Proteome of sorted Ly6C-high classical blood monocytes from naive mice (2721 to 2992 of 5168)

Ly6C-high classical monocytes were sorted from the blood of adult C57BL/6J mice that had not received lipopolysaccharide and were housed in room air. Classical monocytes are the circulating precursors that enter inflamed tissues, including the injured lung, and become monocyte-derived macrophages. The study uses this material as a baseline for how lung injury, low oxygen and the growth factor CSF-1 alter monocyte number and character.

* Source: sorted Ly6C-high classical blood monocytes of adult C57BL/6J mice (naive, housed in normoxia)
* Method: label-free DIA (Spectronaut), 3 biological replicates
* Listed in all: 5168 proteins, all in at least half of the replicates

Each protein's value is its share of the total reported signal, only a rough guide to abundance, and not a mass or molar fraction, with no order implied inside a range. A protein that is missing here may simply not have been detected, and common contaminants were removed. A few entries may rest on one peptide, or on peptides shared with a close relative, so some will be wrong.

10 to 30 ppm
* Aatf (Protein AATF) [Q9JKX4]
* Ace (Angiotensin-converting enzyme) [P09470]
* Adam17 (Disintegrin and metalloproteinase domain-containing protein 17) [Q9Z0F8]
* Adk (Adenosine kinase) [P55264]
* Ado (2-aminoethanethiol dioxygenase) [Q6PDY2]
* Agk (Acylglycerol kinase, mitochondrial) [Q9ESW4]
* Akr7a2 (Aflatoxin B1 aldehyde reductase member 2) [Q8CG76]
* Anapc4 (Anaphase-promoting complex subunit 4) [Q91W96]
* Ankib1 (Ankyrin repeat and IBR domain-containing protein 1) [Q6ZPS6]
* Ankle2 (Ankyrin repeat and LEM domain-containing protein 2) [Q6P1H6]
* Ankrd17 (Ankyrin repeat domain-containing protein 17) [Q99NH0]
* Ap5z1 (AP-5 complex subunit zeta-1) [Q3U829]
* Apba1 (Amyloid-beta A4 precursor protein-binding family A member 1) [B2RUJ5]
* Apobec3 (DNA dC->dU-editing enzyme APOBEC-3) [Q99J72]
* Arl1 (ADP-ribosylation factor-like protein 1) [P61211]
* Arl3 (ADP-ribosylation factor-like protein 3) [Q9WUL7]
* Atf7ip (Activating transcription factor 7-interacting protein 1) [Q7TT18]
* Atl2 (Atlastin-2) [Q6PA06]
* Atxn7l3b (Ataxin-7-like protein 3B) [Q3UD01]
* Babam2 (BRISC and BRCA1-A complex member 2) [Q8K3W0]
* Bloc1s1 (Biogenesis of lysosome-related organelles complex 1 subunit 1) [O55102]
* Blvrb (Flavin reductase (NADPH)) [Q923D2]
* Bod1l (Biorientation of chromosomes in cell division protein 1-like 1) [E9Q6J5]
* Brd7 (Bromodomain-containing protein 7) [O88665]
* Brox (BRO1 domain-containing protein BROX) [Q8K2Q7]
* Cab39 (Calcium-binding protein 39) [Q06138]
* Camk4 (Calcium/calmodulin-dependent protein kinase type IV) [P08414]
* Cblb (E3 ubiquitin-protein ligase CBL-B) [Q3TTA7]
* Ccm2 (Cerebral cavernous malformations protein 2 homolog) [Q8K2Y9]
* Cdc23 (Cell division cycle protein 23 homolog) [Q8BGZ4]
* Cdc26 (Anaphase-promoting complex subunit CDC26) [Q99JP4]
* Cdc42se2 (CDC42 small effector protein 2) [Q8BGH7]
* Cdk19 (Cyclin-dependent kinase 19) [Q8BWD8]
* Cds2 (Phosphatidate cytidylyltransferase 2) [Q99L43]
* Chmp6 (Charged multivesicular body protein 6) [P0C0A3]
* Ciao1 (Probable cytosolic iron-sulfur protein assembly protein CIAO1) [Q99KN2]
* Ciao2a (Cytosolic iron-sulfur assembly component 2A) [Q9DCL2]
* Cnot7 (CCR4-NOT transcription complex subunit 7) [Q60809]
* Cnpy4 (Protein canopy homolog 4) [Q8BQ47]
* Cog2 (Conserved oligomeric Golgi complex subunit 2) [Q921L5]
* Commd1 (COMM domain-containing protein 1) [Q8K4M5]
* Commd10 (COMM domain-containing protein 10) [Q8JZY2]
* Commd6 (COMM domain-containing protein 6) [Q3V4B5]
* Cops7a (COP9 signalosome complex subunit 7a) [Q9CZ04]
* Csf2ra (Granulocyte-macrophage colony-stimulating factor receptor subunit alpha) [Q00941]
* Csnk1d (Casein kinase I isoform delta) [Q9DC28]
* Cstf2t (Cleavage stimulation factor subunit 2 tau variant) [Q8C7E9]
* Ctla2a (Protein CTLA-2-alpha) [P12399]
* Ctr9 (RNA polymerase-associated protein CTR9 homolog) [Q62018]
* Cul2 (Cullin-2) [Q9D4H8]
* Cxxc1 (CXXC-type zinc finger protein 1) [Q9CWW7]
* Dapp1 (Dual adapter for phosphotyrosine and 3-phosphotyrosine and 3-phosphoinositide) [Q9QXT1]
* Degs1 (Sphingolipid delta(4)-desaturase DES1) [O09005]
* Dgkz (Diacylglycerol kinase zeta) [Q80UP3]
* Dnajc11 (DnaJ homolog subfamily C member 11) [Q5U458]
* Dnm3 (Dynamin-3) [Q8BZ98]
* Dnttip1 (Deoxynucleotidyltransferase terminal-interacting protein 1) [Q99LB0]
* Dtx3l (E3 ubiquitin-protein ligase DTX3L) [Q3UIR3]
* Eci2 (Enoyl-CoA delta isomerase 2) [Q9WUR2]
* Eif4a2 (Eukaryotic initiation factor 4A-II) [P10630]
* Eif4enif1 (Eukaryotic translation initiation factor 4E transporter) [Q9EST3]
* Elf1 (ETS-related transcription factor Elf-1) [Q60775]
* Exoc1 (Exocyst complex component 1) [Q8R3S6]
* Faf1 (FAS-associated factor 1) [P54731]
* Faim (Fas apoptotic inhibitory molecule 1) [Q9WUD8]
* Fam50a (Protein FAM50A) [Q9WV03]
* Fam76b (Protein FAM76B) [Q80XP8]
* Fam98a (Protein FAM98A) [Q3TJZ6]
* Fgd2 (FYVE, RhoGEF and PH domain-containing protein 2) [Q8BY35]
* Fli1 (Friend leukemia integration 1 transcription factor) [P26323]
* Fnbp4 (Formin-binding protein 4) [Q6ZQ03]
* Gapvd1 (GTPase-activating protein and VPS9 domain-containing protein 1) [Q6PAR5]
* Gas7 (Growth arrest-specific protein 7) [Q60780]
* Glmp (Glycosylated lysosomal membrane protein) [Q9JHJ3]
* Glrx5 (Glutaredoxin-related protein 5, mitochondrial) [Q80Y14]
* Gmds (GDP-mannose 4,6 dehydratase) [Q8K0C9]
* Gng11 (Guanine nucleotide-binding protein G(I)/G(S)/G(O) subunit gamma-11) [P61953]
* Golph3 (Golgi phosphoprotein 3) [Q9CRA5]
* Grid2 (Glutamate receptor ionotropic, delta-2) [Q61625]
* Gripap1 (GRIP1-associated protein 1) [Q8VD04]
* Gsk3a (Glycogen synthase kinase-3 alpha) [Q2NL51]
* Hsd17b8 ((3R)-3-hydroxyacyl-CoA dehydrogenase) [P50171]
* Hspa4l (Heat shock 70 kDa protein 4L) [P48722]
* Igsf6 (Immunoglobulin superfamily member 6) [P0C6B7]
* IntS13 (Integrator complex subunit 13) [Q8QZV7]
* Ints14 (Integrator complex subunit 14) [Q8R3P6]
* Ints4 (Integrator complex subunit 4) [Q8CIM8]
* Ints7 (Integrator complex subunit 7) [Q7TQK1]
* Ipo9 (Importin-9) [Q91YE6]
* Irag2 (Inositol 1,4,5-triphosphate receptor associated 2) [Q60664]
* Isy1 (Pre-mRNA-splicing factor ISY1 homolog) [Q69ZQ2]
* Kansl1 (KAT8 regulatory NSL complex subunit 1) [Q80TG1]
* Kat7 (Histone acetyltransferase KAT7) [Q5SVQ0]
* Kif4 (Chromosome-associated kinesin KIF4) [P33174]
* Kifc1 (Kinesin-like protein KIFC1) [Q9QWT9]
* Lamp1 (Lysosome-associated membrane glycoprotein 1) [P11438]
* Larp4b (La-related protein 4B) [Q6A0A2]
* Las1l (Ribosomal biogenesis protein LAS1L) [A2BE28]
* Lig3 (DNA ligase 3) [P97386]
* Lpxn (Leupaxin) [Q99N69]
* LRWD1 (Leucine-rich repeat and WD repeat-containing protein 1) [Q8BUI3]
* Lsg1 (Large subunit GTPase 1 homolog) [Q3UM18]
* Lzic (Protein LZIC) [Q8K3C3]
* Mad1l1 (Mitotic spindle assembly checkpoint protein MAD1) [Q9WTX8]
* Map1lc3b (Microtubule-associated protein 1 light chain 3 beta) [Q9CQV6]
* Map3k5 (Mitogen-activated protein kinase kinase kinase 5) [O35099]
* Mapre2 (Microtubule-associated protein RP/EB family member 2) [Q8R001]
* Marcksl1 (MARCKS-related protein) [P28667]
* Max (Protein max) [P28574]
* Mbd3 (Methyl-CpG-binding domain protein 3) [Q9Z2D8]
* Mdc1 (Mediator of DNA damage checkpoint protein 1) [Q5PSV9]
* Mef2a (Myocyte-specific enhancer factor 2A) [Q60929]
* Mepce (7SK snRNA methylphosphate capping enzyme) [Q8K3A9]
* Metap1 (Methionine aminopeptidase 1) [Q8BP48]
* Mier1 (Mesoderm induction early response protein 1) [Q5UAK0]
* Mmut (Methylmalonyl-CoA mutase, mitochondrial) [P16332]
* Morf4l1 (Mortality factor 4-like protein 1) [P60762]
* Mpc1 (Mitochondrial pyruvate carrier 1) [P63030]
* Mrgbp (MRG/MORF4L-binding protein) [Q9DAT2]
* Mrpl13 (Large ribosomal subunit protein uL13m) [Q9D1P0]
* Mrpl21 (Large ribosomal subunit protein bL21m) [Q9D1N9]
* Mrpl39 (Large ribosomal subunit protein mL39) [Q9JKF7]
* Mrpl49 (Large ribosomal subunit protein mL49) [Q9CQ40]
* Mrpl58 (Large ribosomal subunit protein mL62) [Q8R035]
* Mrpl9 (Large ribosomal subunit protein bL9m) [Q99N94]
* Mrps23 (Small ribosomal subunit protein mS23) [Q8VE22]
* Mrps24 (Small ribosomal subunit protein uS3m) [Q9CQV5]
* Mta1 (Metastasis-associated protein MTA1) [Q8K4B0]
* Myd88 (Myeloid differentiation primary response protein MyD88) [P22366]
* Myef2 (Myelin expression factor 2) [Q8C854]
* Naa10 (N-alpha-acetyltransferase 10) [Q9QY36]
* Naa40 (N-alpha-acetyltransferase 40) [Q8VE10]
* Naa50 (N-alpha-acetyltransferase 50) [Q6PGB6]
* Nadk2 (NAD kinase 2, mitochondrial) [Q8C5H8]
* Nagk (N-acetyl-D-glucosamine kinase) [Q9QZ08]
* Naip2 (Baculoviral IAP repeat-containing protein 1b) [Q9QUK4]
* Naxd (ATP-dependent (S)-NAD(P)H-hydrate dehydratase) [Q9CZ42]
* Ncapg2 (Condensin-2 complex subunit G2) [Q6DFV1]
* Ncbp2 (Nuclear cap-binding protein subunit 2) [Q9CQ49]
* Ncor1 (Nuclear receptor corepressor 1) [Q60974]
* Ndufa11 (NADH dehydrogenase [ubiquinone] 1 alpha subcomplex subunit 11) [Q9D8B4]
* Ndufaf3 (NADH dehydrogenase [ubiquinone] 1 alpha subcomplex assembly factor 3) [Q9JKL4]
* Nhlrc3 (NHL repeat-containing protein 3) [Q8CCH2]
* Nifk (MKI67 FHA domain-interacting nucleolar phosphoprotein) [Q91VE6]
* Nln (Neurolysin, mitochondrial) [Q91YP2]
* Nt5c3b (7-methylguanosine phosphate-specific 5'-nucleotidase) [Q3UFY7]
* Ntpcr (Cancer-related nucleoside-triphosphatase homolog) [Q9CQA9]
* Nudt5 (ADP-sugar pyrophosphatase) [Q9JKX6]
* Nup58 (Nucleoporin p58/p45) [Q8R332]
* Nup85 (Nuclear pore complex protein Nup85) [Q8R480]
* Oasl2 (2'-5'-oligoadenylate synthase-like protein 2) [Q9Z2F2]
* Odr4 (Protein odr-4 homolog) [Q4PJX1]
* Otulinl (Inactive ubiquitin thioesterase OTULINL) [Q3TVP5]
* Oxr1 (Oxidation resistance protein 1) [Q4KMM3]
* Pcmt1 (Protein-L-isoaspartate(D-aspartate) O-methyltransferase) [P23506]
* Pdlim7 (PDZ and LIM domain protein 7) [Q3TJD7]
* Pgm1 (Phosphoglucomutase-1) [Q9D0F9]
* Pgm3 (Phosphoacetylglucosamine mutase) [Q9CYR6]
* Pigs (GPI-anchor transamidase component PIGS) [Q6PD26]
* Pitrm1 (Presequence protease, mitochondrial) [Q8K411]
* Pla2g4a (Cytosolic phospholipase A2) [P47713]
* Pnpt1 (Polyribonucleotide nucleotidyltransferase 1, mitochondrial) [Q8K1R3]
* Poglut1 (Protein O-glucosyltransferase 1) [Q8BYB9]
* Pogz (Pogo transposable element with ZNF domain) [Q8BZH4]
* Polr2i (DNA-directed RNA polymerase II subunit RPB9) [P60898]
* Pon2 (Serum paraoxonase/arylesterase 2) [Q62086]
* Ppm1b (Protein phosphatase 1B) [P36993]
* Ppp2r1b (Serine/threonine-protein phosphatase 2A 65 kDa regulatory subunit A beta isoform) [Q7TNP2]
* Praf2 (PRA1 family protein 2) [Q9JIG8]
* Prim1 (DNA primase small subunit) [P20664]
* Prim2 (DNA primase large subunit) [P33610]
* Prkra (Interferon-inducible double-stranded RNA-dependent protein kinase activator A) [Q9WTX2]
* Prpf38b (Pre-mRNA-splicing factor 38B) [Q80SY5]
* Prrc1 (Protein PRRC1) [Q3UPH1]
* Prrc2a (Protein PRRC2A) [Q7TSC1]
* Psd4 (PH and SEC7 domain-containing protein 4) [Q8BLR5]
* Ptpn7 (Tyrosine-protein phosphatase non-receptor type 7) [Q8BUM3]
* Pwp1 (Periodic tryptophan protein 1 homolog) [Q99LL5]
* Q8K039 (Uncharacterized protein KIAA1143 homolog)
* Q8WUR0 (Protein C19orf12 homolog)
* Q9D937 (Uncharacterized protein C11orf98 homolog)
* Rab29 (Ras-related protein Rab-7L1) [Q91YQ1]
* Rabac1 (Prenylated Rab acceptor protein 1) [Q9Z0S9]
* Ralgapa2 (Ral GTPase-activating protein subunit alpha-2) [A3KGS3]
* Rbck1 (RanBP-type and C3HC4-type zinc finger-containing protein 1) [Q9WUB0]
* Rdh11 (Retinol dehydrogenase 11) [Q9QYF1]
* Reps1 (RalBP1-associated Eps domain-containing protein 1) [O54916]
* Rexo2 (Oligoribonuclease, mitochondrial) [Q9D8S4]
* Rftn1 (Raftlin) [Q6A0D4]
* Rgs19 (Regulator of G-protein signaling 19) [Q9CX84]
* Rhot1 (Mitochondrial Rho GTPase 1) [Q8BG51]
* Rida (2-iminobutanoate/2-iminopropanoate deaminase) [P52760]
* Rnf114 (E3 ubiquitin-protein ligase RNF114) [Q9ET26]
* Rpf2 (Ribosome production factor 2 homolog) [Q9JJ80]
* Rragb/Rraga (Ras-related GTP-binding protein B) [Q6NTA4]
* Rsl24d1 (Probable ribosome biogenesis protein RLP24) [Q99L28]
* Saal1 (Protein SAAL1) [Q9D2C2]
* Samd9l (Sterile alpha motif domain-containing protein 9-like) [Q69Z37]
* Samsn1 (SAM domain-containing protein SAMSN-1) [P57725]
* Scyl2 (SCY1-like protein 2) [Q8CFE4]
* Sde2 (Splicing regulator SDE2) [Q8K1J5]
* Sel1l (Protein sel-1 homolog 1) [Q9Z2G6]
* Sell (L-selectin) [P18337]
* Sft2d2 (Vesicle transport protein SFT2B) [Q8VD57]
* Sgpp1 (Sphingosine-1-phosphate phosphatase 1) [Q9JI99]
* Shmt1 (Serine hydroxymethyltransferase, cytosolic) [P50431]
* Sirt2 (NAD-dependent protein deacetylase sirtuin-2) [Q8VDQ8]
* Slain2 (SLAIN motif-containing protein 2) [Q8CI08]
* Slamf1 (Signaling lymphocytic activation molecule) [Q9QUM4]
* Slc25a10 (Mitochondrial dicarboxylate carrier) [Q9QZD8]
* Slc35f6 (Solute carrier family 35 member F6) [Q8VE96]
* Smad3 (Mothers against decapentaplegic homolog 3) [Q8BUN5]
* Spg21 (Maspardin) [Q9CQC8]
* Spin1 (Spindlin-1) [Q61142]
* Sra1 (Steroid receptor RNA activator 1) [Q80VJ2]
* Srpk1 (SRSF protein kinase 1) [O70551]
* Stam (Signal transducing adapter molecule 1) [P70297]
* Stam2 (Signal transducing adapter molecule 2) [O88811]
* Stard5 (StAR-related lipid transfer protein 5) [Q9EPQ7]
* Stat2 (Signal transducer and activator of transcription 2) [Q9WVL2]
* Stau1 (Double-stranded RNA-binding protein Staufen homolog 1) [Q9Z108]
* Strn3 (Striatin-3) [Q9ERG2]
* Sts (Steryl-sulfatase) [P50427]
* Stub1 (E3 ubiquitin-protein ligase CHIP) [Q9WUD1]
* Suz12 (Polycomb protein Suz12) [Q80U70]
* Sytl4 (Synaptotagmin-like protein 4) [Q9R0Q1]
* Tbck (TBC domain-containing protein kinase-like protein) [Q8BM85]
* Tbk1 (Serine/threonine-protein kinase TBK1) [Q9WUN2]
* Tceanc2 (Transcription elongation factor A N-terminal and central domain-containing protein 2) [Q8R2M0]
* Thoc5 (THO complex subunit 5 homolog) [Q8BKT7]
* Tifa (TRAF-interacting protein with FHA domain-containing protein A) [Q793I8]
* Tiprl (TIP41-like protein) [Q8BH58]
* Tlr13 (Toll-like receptor 13) [Q6R5N8]
* Tmem14c (Transmembrane protein 14C) [Q9CQN6]
* Tmem205 (Transmembrane protein 205) [Q91XE8]
* Tmem214 (Transmembrane protein 214) [Q8BM55]
* Tmem230 (Transmembrane protein 230) [Q8CIB6]
* Tmem258 (Dolichyl-diphosphooligosaccharide--protein glycosyltransferase subunit TMEM258) [P61166]
* Tnfaip8 (Tumor necrosis factor alpha-induced protein 8) [Q921Z5]
* Tnpo3 (Transportin-3) [Q6P2B1]
* Toe1 (Target of EGR1 protein 1) [Q9D2E2]
* Tomt (Transmembrane O-methyltransferase homolog) [A1Y9I9]
* Tprg1l (Tumor protein p63-regulated gene 1-like protein) [Q9DBS2]
* Traf6 (TNF receptor-associated factor 6) [P70196]
* Trappc11 (Trafficking protein particle complex subunit 11) [B2RXC1]
* Trrap (Transformation/transcription domain-associated protein) [Q80YV3]
* Tssc4 (U5 small nuclear ribonucleoprotein TSSC4) [Q9JHE7]
* Ttc7a (Tetratricopeptide repeat protein 7A) [Q8BGB2]
* Uba5 (Ubiquitin-like modifier-activating enzyme 5) [Q8VE47]
* Ube2a (Ubiquitin-conjugating enzyme E2 A) [Q9Z255]
* Ube2q1 (Ubiquitin-conjugating enzyme E2 Q1) [Q7TSS2]
* Uqcrh (Cytochrome b-c1 complex subunit 6, mitochondrial) [P99028]
* Usf2 (Upstream stimulatory factor 2) [Q64705]
* Usp19 (Ubiquitin carboxyl-terminal hydrolase 19) [Q3UJD6]
* Vma22 (Vacuolar ATPase assembly protein VMA22) [Q8VE99]
* Vps16 (Vacuolar protein sorting-associated protein 16 homolog) [Q920Q4]
* Vps35l (VPS35 endosomal protein-sorting factor-like) [Q8BWQ6]
* Vps72 (Vacuolar protein sorting-associated protein 72 homolog) [Q62481]
* Vti1a (Vesicle transport through interaction with t-SNAREs homolog 1A) [O89116]
* Wapl (Wings apart-like protein homolog) [Q65Z40]
* Washc2 (WASH complex subunit 2) [Q6PGL7]
* Wdfy1 (WD repeat and FYVE domain-containing protein 1) [E9Q4P1]
* Wdr3 (WD repeat-containing protein 3) [Q8BHB4]
* Wdr37 (WD repeat-containing protein 37) [Q8CBE3]
* Wnk1 (Serine/threonine-protein kinase WNK1) [P83741]
* Xpo5 (Exportin-5) [Q924C1]
* Ythdc1 (YTH domain-containing protein 1) [E9Q5K9]
* Zc3h14 (Zinc finger CCCH domain-containing protein 14) [Q8BJ05]
* Zc3h15 (Zinc finger CCCH domain-containing protein 15) [Q3TIV5]
* Zc3h4 (Zinc finger CCCH domain-containing protein 4) [Q6ZPZ3]
* Znf592 (Zinc finger protein 592) [Q8BHZ4]
* Znf830 (Zinc finger protein 830) [Q8R1N0]